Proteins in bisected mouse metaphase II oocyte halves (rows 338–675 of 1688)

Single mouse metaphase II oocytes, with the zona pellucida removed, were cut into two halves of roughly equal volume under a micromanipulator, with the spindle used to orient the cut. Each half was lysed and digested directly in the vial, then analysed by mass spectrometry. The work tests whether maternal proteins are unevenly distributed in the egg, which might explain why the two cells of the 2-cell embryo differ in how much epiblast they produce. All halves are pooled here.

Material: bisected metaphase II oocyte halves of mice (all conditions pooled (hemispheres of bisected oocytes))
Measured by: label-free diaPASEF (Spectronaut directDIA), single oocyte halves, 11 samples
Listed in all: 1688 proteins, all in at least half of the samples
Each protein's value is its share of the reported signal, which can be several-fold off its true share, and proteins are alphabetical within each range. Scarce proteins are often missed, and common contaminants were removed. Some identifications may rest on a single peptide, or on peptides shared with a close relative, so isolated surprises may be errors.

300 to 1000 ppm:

| gene name | name |
| --- | --- |
| Afg3l2 | Mitochondrial inner membrane m-AAA protease component AFG3L2 |
| Aifm1 | Apoptosis-inducing factor 1, mitochondrial |
| Ak2 | Adenylate kinase 2, mitochondrial |
| Apoo | MICOS complex subunit Mic26 |
| Arl8b | ADP-ribosylation factor-like protein 8B |
| Atp5f1c | ATP synthase F(1) complex subunit gamma, mitochondrial |
| Atp5if1 | ATPase inhibitor, mitochondrial |
| Atp6v1g1 | V-type proton ATPase subunit G 1 |
| Bub1b | Mitotic checkpoint serine/threonine-protein kinase BUB1 beta |
| C1qbp | Isoform of O35658, Complement component 1 Q subcomponent-binding protein, mitochondrial |
| Cdc42 | Cell division control protein 42 homolog |
| Copb1 | Coatomer subunit beta |
| Cops4 | COP9 signalosome complex subunit 4 |
| Cops5 | COP9 signalosome complex subunit 5 |
| Cops8 | COP9 signalosome complex subunit 8 |
| Cox4i1 | Cytochrome c oxidase subunit 4 isoform 1, mitochondrial |
| Cox6b1 | Cytochrome c oxidase subunit 6B1 |
| Cox7a2 | Cytochrome c oxidase subunit 7A2, mitochondrial |
| Creld2 | Protein disulfide isomerase Creld2 |
| Crym | Ketimine reductase mu-crystallin |
| Cul4b | Isoform of A2A432, Cullin-4B |
| Daglb | Diacylglycerol lipase-beta |
| Dnaja1 | DnaJ homolog subfamily A member 1 |
| Dsp | Desmoplakin |
| Eif2s1 | Eukaryotic translation initiation factor 2 subunit 1 |
| Fbxw20 | F-box and WD-40 domain protein 12 |
| Fh | Fumarate hydratase, mitochondrial |
| Fkbp1a | Peptidyl-prolyl cis-trans isomerase FKBP1A |
| Flnb | Filamin-B |
| Fxr1 | RNA-binding protein FXR1 |
| Gpi | Glucose-6-phosphate isomerase |
| H1-2/H1-3 | Histone H1.2 |
| H1.8 | Histone H1.8 |
| Hsd17b10 | Isoform of O08756, 3-hydroxyacyl-CoA dehydrogenase type-2 |
| Hspb1 | Heat shock protein beta-1 |
| Hyou1 | Hypoxia up-regulated protein 1 |
| Insrr | Insulin receptor-related protein |
| Kpna2 | Importin subunit alpha-1 |
| Lancl1 | Glutathione S-transferase LANCL1 |
| Lsm6 | U6 snRNA-associated Sm-like protein LSm6 |
| Mdh1 | Malate dehydrogenase, cytoplasmic |
| Mecr | Enoyl-[acyl-carrier-protein] reductase, mitochondrial |
| Mtco2 | Cytochrome c oxidase subunit 2 |
| Naca | Nascent polypeptide-associated complex subunit alpha, muscle-specific form |
| Nme1 | Nucleoside diphosphate kinase A |
| Npm1 | Nucleophosmin |
| Pabpc1 | Polyadenylate-binding protein 1 |
| Pafah1b3 | Platelet-activating factor acetylhydrolase IB subunit alpha1 |
| Park7 | Parkinson disease protein 7 homolog |
| Pcbd1 | Pterin-4-alpha-carbinolamine dehydratase |
| Pcna | Proliferating cell nuclear antigen |
| Pdcd6ip | Programmed cell death 6-interacting protein |
| Pdha1 | Pyruvate dehydrogenase E1 component subunit alpha, somatic form, mitochondrial |
| Pfdn1 | Prefoldin subunit 1 |
| Pls1 | Plastin-1 |
| Prkcsh | Glucosidase 2 subunit beta |
| Psip1 | PC4 and SFRS1-interacting protein |
| Psmd5 | 26S proteasome non-ATPase regulatory subunit 5 |
| Pvalb | Parvalbumin alpha |
| Rab3d | Ras-related protein Rab-3D |
| Rab5c | Ras-related protein Rab-5C |
| Ranbp1 | Ran-specific GTPase-activating protein |
| Rgn | Regucalcin |
| Rhpn2 | Rhophilin-2 |
| Rnf114 | E3 ubiquitin-protein ligase RNF114 |
| Rpl13a | Large ribosomal subunit protein uL13 |
| Rpl15 | Large ribosomal subunit protein eL15 |
| Rpl17 | Large ribosomal subunit protein uL22 |
| Rpl18 | Large ribosomal subunit protein eL18 |
| Rpl23 | Large ribosomal subunit protein uL14 |
| Rpl26 | Large ribosomal subunit protein uL24 |
| Rpl7 | Large ribosomal subunit protein uL30 |
| Rpl7a | Large ribosomal subunit protein eL8 |
| Rps11 | Small ribosomal subunit protein uS17 |
| Rps16 | Small ribosomal subunit protein uS9 |
| Rps3a | Small ribosomal subunit protein eS1 |
| Rps5 | Small ribosomal subunit protein uS7 |
| Rtn4 | Reticulon-4 |
| Ski | Isoform of Q60698, Proto-oncogene c-Ski |
| Slbp | Histone RNA hairpin-binding protein |
| Snrpg | Small nuclear ribonucleoprotein G |
| Sod1 | Superoxide dismutase [Cu-Zn] |
| Srsf7 | Serine/arginine-rich splicing factor 7 |
| Sypl1 | Synaptophysin-like protein 1 |
| Thop1 | Isoform of Q8C1A5, Thimet oligopeptidase |
| Txndc5 | Thioredoxin domain-containing protein 5 |
| Ube2g1 | Ubiquitin-conjugating enzyme E2 G1 |
| Ube2n | Ubiquitin-conjugating enzyme E2 N |
| Ubqln1 | Ubiquilin-1 |
| Usp9x | Ubiquitin carboxyl-terminal hydrolase 9X |
| Ybx3 | Y-box-binding protein 3 |

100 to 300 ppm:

| gene name | name |
| --- | --- |
| 0610012G03Rik | RIKEN cDNA 0610012G03 gene |
| Abhd12 | Lysophosphatidylserine lipase ABHD12 |
| Aco1 | Cytoplasmic aconitate hydratase |
| Acot8 | Acyl-coenzyme A thioesterase 8 |
| Actn1 | Alpha-actinin-1 |
| Actr2 | Actin-related protein 2 |
| Actr3 | Actin-related protein 3 |
| Akap12 | A-kinase anchor protein 12 |
| Akr1c18/Akr1c21 | Aldo-keto reductase family 1 member C18 |
| Aldh4a1 | Delta-1-pyrroline-5-carboxylate dehydrogenase, mitochondrial |
| Aldh6a1 | Methylmalonate-semialdehyde/malonate-semialdehyde dehydrogenase [acylating], mitochondrial |
| Ap1b1 | AP-1 complex subunit beta-1 |
| Apeh | Acylamino-acid-releasing enzyme |
| Arg1 | Arginase-1 |
| Arl6ip1 | ADP-ribosylation factor-like protein 6-interacting protein 1 |
| Arpc2 | Actin-related protein 2/3 complex subunit 2 |
| Aspscr1 | Tether containing UBX domain for GLUT4 |
| Atl3 | Atlastin-3 |
| Atox1 | Copper transport protein ATOX1 |
| Atp1a1 | Sodium/potassium-transporting ATPase subunit alpha-1 |
| Atp5f1d | ATP synthase F(1) complex subunit delta, mitochondrial |
| Atp5me | ATP synthase F(0) complex subunit e, mitochondrial |
| Atp5pb | ATP synthase peripheral stalk subunit b, mitochondrial |
| Atp5po | ATP synthase peripheral stalk subunit OSCP, mitochondrial |
| Atp6v1a | V-type proton ATPase catalytic subunit A |
| Atp6v1b2 | V-type proton ATPase subunit B, brain isoform |
| Atp6v1e1 | V-type proton ATPase subunit E 1 |
| Blmh | Bleomycin hydrolase |
| Btf3l4 | Transcription factor BTF3 homolog 4 |
| Capza1 | F-actin-capping protein subunit alpha-1 |
| Cbr1 | Carbonyl reductase [NADPH] 1 |
| Cbx3 | Chromobox protein homolog 3 |
| Cct8 | T-complex protein 1 subunit theta |
| Cdk5 | Cyclin-dependent kinase 5 |
| Cdv3 | Protein CDV3 |
| Chchd6 | MICOS complex subunit Mic25 |
| Chdh | Choline dehydrogenase, mitochondrial |
| Ciao1 | Probable cytosolic iron-sulfur protein assembly protein CIAO1 |
| Ckm | Creatine kinase M-type |
| Copa | Coatomer subunit alpha |
| Copb2 | Coatomer subunit beta' |
| Copg1 | Coatomer subunit gamma-1 |
| Cops6 | COP9 signalosome complex subunit 6 |
| Cox17 | Cytochrome c oxidase copper chaperone |
| Cox5a | Cytochrome c oxidase subunit 5A, mitochondrial |
| Cox6c | Cytochrome c oxidase subunit 6C |
| Cpa1 | Carboxypeptidase A1 |
| Cps1 | Carbamoyl-phosphate synthase [ammonia], mitochondrial |
| Cycs | Cytochrome c, somatic |
| D6Ertd527e | Isoform of A0A0N4SWI3, DNA segment, Chr 6, ERATO Doi 527,-expressed |
| Dcaf8 | DDB1- and CUL4-associated factor 8 |
| Dcakd | Dephospho-CoA kinase domain-containing protein |
| Ddost | Dolichyl-diphosphooligosaccharide--protein glycosyltransferase 48 kDa subunit |
| Ddx39a | ATP-dependent RNA helicase DDX39A |
| Dlgap4 | Disks large-associated protein 4 |
| Dlst | Dihydrolipoyllysine-residue succinyltransferase component of 2-oxoglutarate dehydrogenase complex, mitochondrial |
| Dnaja3 | DnaJ homolog subfamily A member 3, mitochondrial |
| Dnajb11 | DnaJ homolog subfamily B member 11 |
| Dnajb6 | DnaJ homolog subfamily B member 6 |
| Dnajc3 | DnaJ homolog subfamily C member 3 |
| Dnajc7 | DnaJ homolog subfamily C member 7 |
| Dnm1l | Dynamin-1-like protein |
| Dync1h1 | Cytoplasmic dynein 1 heavy chain 1 |
| Dynlrb1 | Dynein light chain roadblock-type 1 |
| E330021D16Rik | RIKEN cDNA E330021D16 gene |
| Edc4 | Enhancer of mRNA-decapping protein 4 |
| Eea1 | Early endosome antigen 1 |
| Eef1b | Elongation factor 1-beta |
| Eif2s3x | Eukaryotic translation initiation factor 2 subunit 3, X-linked |
| Eif3i | Eukaryotic translation initiation factor 3 subunit I |
| Eif3j1/Eif3j2 | Eukaryotic translation initiation factor 3 subunit J-A |
| Eif3k | Eukaryotic translation initiation factor 3 subunit K |
| Eif4e1b | Eukaryotic translation initiation factor 4E type 1B |
| Eif4g1 | Eukaryotic translation initiation factor 4 gamma 1 |
| Eif4h | Eukaryotic translation initiation factor 4H |
| Eif6 | Eukaryotic translation initiation factor 6 |
| Elmod2 | ELMO domain-containing protein 2 |
| Eno3 | Beta-enolase |
| Eprs1 | Bifunctional glutamate/proline--tRNA ligase |
| Erp29 | Endoplasmic reticulum resident protein 29 |
| Esd | S-formylglutathione hydrolase |
| Fahd2a | Oxaloacetate tautomerase Fahd2a, mitochondrial |
| Fbp1 | Fructose-1,6-bisphosphatase 1 |
| Fbxl4 | F-box/LRR-repeat protein 4 |
| Fbxw27 | F-box and WD-40 domain protein 27 |
| Flna | Filamin-A |
| Fubp1 | Far upstream element-binding protein 1 |
| Gars1 | Glycine--tRNA ligase |
| Gclm | Glutamate--cysteine ligase regulatory subunit |
| Gk | Glycerol kinase |
| Gnai2 | Guanine nucleotide-binding protein G(i) subunit alpha-2 |
| Gnb1/Gnb2 | Guanine nucleotide-binding protein G(I)/G(S)/G(T) subunit beta-1 |
| Gpx3 | Glutathione peroxidase 3 |
| Gstt2 | Glutathione S-transferase theta-2 |
| Gys1 | Glycogen [starch] synthase, muscle |
| Hadha | Trifunctional enzyme subunit alpha, mitochondrial |
| Hadhb | Trifunctional enzyme subunit beta, mitochondrial |
| Hibadh | 3-hydroxyisobutyrate dehydrogenase, mitochondrial |
| Hmgb1 | High mobility group protein B1 |
| Hmgb2 | High mobility group protein B2 |
| Hnrnpa3 | Heterogeneous nuclear ribonucleoprotein A3 |
| Hoxd13 | Homeobox protein Hox-D13 |
| Idh1 | Isocitrate dehydrogenase [NADP] cytoplasmic |
| Idh3b | Isocitrate dehydrogenase |
| Idh3g | Isocitrate dehydrogenase [NAD] subunit gamma 1, mitochondrial |
| Ifit1bl2 | Interferon-induced protein with tetratricopeptide repeats 1B-like 2 |
| Igbp1 | Immunoglobulin-binding protein 1 |
| Immt | MICOS complex subunit Mic60 |
| Impdh2 | Inosine-5'-monophosphate dehydrogenase 2 |
| Ipo5 | Importin-5 |
| Ist1 | IST1 homolog |
| Jpt2 | Jupiter microtubule associated homolog 2 |
| Jup | Junction plakoglobin |
| Kbtbd7 | Kelch repeat and BTB (POZ) domain-containing 7 |
| Kdm2b | Lysine-specific demethylase 2B |
| Khdrbs1 | KH domain-containing, RNA-binding, signal transduction-associated protein 1 |
| Krt8 | Keratin, type II cytoskeletal 8 |
| Lgals1 | Galectin-1 |
| Lman2 | Vesicular integral-membrane protein VIP36 |
| Lrpap1 | Alpha-2-macroglobulin receptor-associated protein |
| Lrrc47 | Leucine-rich repeat-containing protein 47 |
| Lyplal1 | Lysophospholipase-like protein 1 |
| Map2k2 | Dual specificity mitogen-activated protein kinase kinase 2 |
| Mea1 | Male-enhanced antigen 1 |
| Micu2 | Calcium uptake protein 2, mitochondrial |
| Mob4 | MOB-like protein phocein |
| Mthfd1 | C-1-tetrahydrofolate synthase, cytoplasmic |
| Mtpn | Myotrophin |
| Myh11 | Isoform of O08638, Myosin-11 |
| Naa50 | N-alpha-acetyltransferase 50 |
| Naxe | NAD(P)H-hydrate epimerase |
| Ncl | Nucleolin |
| Ndufs2 | NADH dehydrogenase [ubiquinone] iron-sulfur protein 2, mitochondrial |
| Ngp | Neutrophilic granule protein |
| Nipsnap1 | Protein NipSnap homolog 1 |
| Nlrp4b | NACHT, LRR and PYD domains-containing protein 4B |
| Nlrp9a | NACHT, LRR and PYD domains-containing protein 9A |
| Nucb1 | Nucleobindin-1 |
| Nup93 | Nuclear pore complex protein Nup93 |
| Oas1c | Inactive 2'-5' oligoadenylate synthetase 1C |
| Oosp1 | Oocyte-secreted protein 1 |
| Opa1 | Dynamin-like GTPase OPA1, mitochondrial |
| Pa2g4 | Proliferation-associated protein 2G4 |
| Pacsin2 | Protein kinase C and casein kinase substrate in neurons protein 2 |
| Pdhb | Pyruvate dehydrogenase E1 component subunit beta, mitochondrial |
| Pdzk1 | Na(+)/H(+) exchange regulatory cofactor NHE-RF3 |
| Pfdn2 | Prefoldin subunit 2 |
| Pfdn4 | Isoform of Q3UWL8, Prefoldin subunit 4 |
| Pfn2 | Profilin-2 |
| Pgam1 | Phosphoglycerate mutase 1 |
| Pgls | 6-phosphogluconolactonase |
| Pgm1 | Phosphoglucomutase-1 |
| Pgm2l1 | Glucose 1,6-bisphosphate synthase |
| Phpt1 | 14 kDa phosphohistidine phosphatase |
| Ppa1 | Inorganic pyrophosphatase |
| Ppih | Peptidyl-prolyl cis-trans isomerase H |
| Ppp1r10 | Serine/threonine-protein phosphatase 1 regulatory subunit 10 |
| Ppp2r1a | Serine/threonine-protein phosphatase 2A 65 kDa regulatory subunit A alpha isoform |
| Prdx6 | Peroxiredoxin-6 |
| Preb | Guanine nucleotide-exchange factor SEC12 |
| Prune1 | Exopolyphosphatase PRUNE1 |
| Psma1 | Proteasome subunit alpha type-1 |
| Psma5 | Proteasome subunit alpha type-5 |
| Psma6 | Proteasome subunit alpha type-6 |
| Psmb6 | Proteasome subunit beta type-6 |
| Psmc1 | 26S proteasome regulatory subunit 4 |
| Psmd1 | 26S proteasome non-ATPase regulatory subunit 1 |
| Psmd6 | 26S proteasome non-ATPase regulatory subunit 6 |
| Ptbp2 | Polypyrimidine tract-binding protein 2 |
| Ptges3 | Prostaglandin E synthase 3 |
| Pycr3 | Pyrroline-5-carboxylate reductase 3 |
| Qars1 | Glutamine--tRNA ligase |
| Rab21 | Ras-related protein Rab-21 |
| Rab3gap1 | Rab3 GTPase-activating protein catalytic subunit |
| Rab3gap2 | Rab3 GTPase-activating protein non-catalytic subunit |
| Rab7a | Ras-related protein Rab-7a |
| Rap1b | Ras-related protein Rap-1b |
| Rars1 | Arginine--tRNA ligase, cytoplasmic |
| Rbmxl1 | RNA binding motif protein, X-linked-like-1 |
| Rhoa | Transforming protein RhoA |
| Rhot1 | Mitochondrial Rho GTPase 1 |
| Rmdn3 | Regulator of microtubule dynamics protein 3 |
| Rock1 | Rho-associated protein kinase 1 |
| Rpl10a | Isoform of P53026, Ribosomal protein |
| Rpl11 | Large ribosomal subunit protein uL5 |
| Rpl12 | Large ribosomal subunit protein uL11 |
| Rpl13 | Large ribosomal subunit protein eL13 |
| Rpl14 | Large ribosomal subunit protein eL14 |
| Rpl24 | Large ribosomal subunit protein eL24 |
| Rpl32 | Large ribosomal subunit protein eL32 |
| Rpl34 | Large ribosomal subunit protein eL34 |
| Rpl35a | Large ribosomal subunit protein eL33 |
| Rplp2 | Large ribosomal subunit protein P2 |
| Rps25 | Small ribosomal subunit protein eS25 |
| Rps26 | Small ribosomal subunit protein eS26 |
| Rps4x | Small ribosomal subunit protein eS4 |
| Rragc | Ras-related GTP-binding protein C |
| Rrm2b | Ribonucleoside-diphosphate reductase subunit M2 B |
| S100a9 | Protein S100-A9 |
| Sar1a | Isoform of P36536, GTP-binding protein SAR1a |
| Scp2 | Sterol carrier protein 2 |
| Sec23a | Protein transport protein Sec23A |
| Sec61a1 | Protein transport protein Sec61 subunit alpha isoform 1 |
| Serbp1 | SERPINE1 mRNA-binding protein 1 |
| Slc25a15 | Mitochondrial ornithine transporter 1 |
| Slc25a4 | ADP/ATP translocase 1 |
| Ssr4 | Translocon-associated protein subunit delta |
| Stat3 | Signal transducer and activator of transcription 3 |
| Stoml2 | Stomatin-like protein 2, mitochondrial |
| Strn | Striatin |
| Sub1 | Activated RNA polymerase II transcriptional coactivator p15 |
| Sumo3 | Small ubiquitin-related modifier 3 |
| Surf4 | Surfeit locus protein 4 |
| Swi5 | DNA repair protein SWI5 homolog |
| Syncrip | Heterogeneous nuclear ribonucleoprotein Q |
| Tacc2 | Isoform of Q9JJG0, Transforming acidic coiled-coil-containing protein 2 |
| Taf15 | Isoform of Q8BQ46, TATA-box-binding protein-associated factor 15 |
| Tagln2 | Transgelin-2 |
| Tbcb | Tubulin-folding cofactor B |
| Tkt | Transketolase |
| Tm9sf2 | Transmembrane 9 superfamily member 2 |
| Tmed7 | Transmembrane p24-trafficking protein 7 |
| Tmed9 | Transmembrane emp24 domain-containing protein 9 |
| Tpd52l2 | Tumor protein D54 |
| Tpi1 | Triosephosphate isomerase |
| Tpm3 | Tropomyosin alpha-3 chain |
| Tpmt | Thiopurine S-methyltransferase |
| Trim28 | Transcription intermediary factor 1-beta |
| Tufm | Elongation factor Tu, mitochondrial |
| Uba6 | Ubiquitin-like modifier-activating enzyme 6 |
| Ube2i | SUMO-conjugating enzyme UBC9 |
| Ube2l3 | Ubiquitin-conjugating enzyme E2 L3 |
| Ubl5 | Ubiquitin-like protein 5 |
| Uchl3 | Ubiquitin carboxyl-terminal hydrolase isozyme L3 |
| Upf1 | Regulator of nonsense transcripts 1 |
| Uqcrc1 | Cytochrome b-c1 complex subunit 1, mitochondrial |
| Uqcrc2 | Cytochrome b-c1 complex subunit 2, mitochondrial |
| Uqcrfs1 | Cytochrome b-c1 complex subunit Rieske, mitochondrial |
| Usp5 | Ubiquitin carboxyl-terminal hydrolase 5 |
| Usp7 | Ubiquitin carboxyl-terminal hydrolase 7 |
| Vamp7 | Vesicle-associated membrane protein 7 |
| Vat1 | Synaptic vesicle membrane protein VAT-1 homolog |
| Vps29 | Vacuolar protein sorting-associated protein 29 |
| Vps35 | Vacuolar protein sorting-associated protein 35 |
| Wdr82 | WD repeat-containing protein 82 |
| Zar1 | Zygote arrest protein 1 |
| Zp2 | Zona pellucida sperm-binding protein 2 |